Gar1, H/ACA ribonucleoprotein complex subunit 1, Drosophila melanogaster

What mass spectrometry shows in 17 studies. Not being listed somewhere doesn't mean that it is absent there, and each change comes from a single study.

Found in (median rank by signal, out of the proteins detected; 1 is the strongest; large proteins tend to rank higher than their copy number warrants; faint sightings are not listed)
- prepupa [no. 690 of 6900 (1 study)]
- larva [no. 940 of 5100 (2 studies, 530 to 1300)]
- S2 cells [no. 500 of 1400 (1 study)]
- male accessory gland [no. 600 of 1500 (1 study)]
- S2 cells (Drosophila melanogaster with Cricket paralysis virus) [no. 570 of 1400 (1 study)]
- testis [no. 1200 of 5700 (1 study)]
- midgut [no. 1000 of 2400 (1 study)]
- whole body [no. 1500 of 4900 (2 studies, 1500 to 1600)]
- S2R+ cells [no. 1700 of 4200 (1 study)]
- head [no. 2200 of 5300 (3 studies, 1300 to 3300)]

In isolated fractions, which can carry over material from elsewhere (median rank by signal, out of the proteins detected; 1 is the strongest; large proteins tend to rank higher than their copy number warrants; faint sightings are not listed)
- Kc167 cells, nucleus [no. 140 of 3600 (1 study)]
- L2-4 cells, final pellet [no. 170 of 3300 (1 study)]
- embryo, nucleus [no. 200 of 3600 (1 study)]
- L2-4 cells, chromatin [no. 320 of 3400 (1 study)]
- L2-4 cells, soluble nuclear extract [no. 420 of 3800 (1 study)]
- L2-4 cells, membranes [no. 590 of 3900 (1 study)]
- L2-4 cells, cytoplasm [no. 550 of 3300 (1 study)]
- S2 cells, lipid droplets [no. 1200 of 4100 (1 study)]

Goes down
- POLγ exonuclease-deficient mtDNA mutator vs tamas wild-type control — fat body of third instar Drosophila melanogaster larvae — 1.6× (n=4)

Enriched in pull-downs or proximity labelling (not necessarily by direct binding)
- Vasa-GFP pull-down vs GFP alone — anti-GFP pull-downs from ovaries of transgenic Drosophila melanogaster flies — quantified only in Vasa (n=3)

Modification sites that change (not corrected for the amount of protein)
- K109 SUMOylation (diGly remnant on lysine) (Q7KVQ0): 6xHis-SUMO-TR pull-down vs wild-type control pull-down — ovaries of adult Drosophila melanogaster, Ni-affinity purified and K-GG enriched — quantified only in His-SUMO (n=3)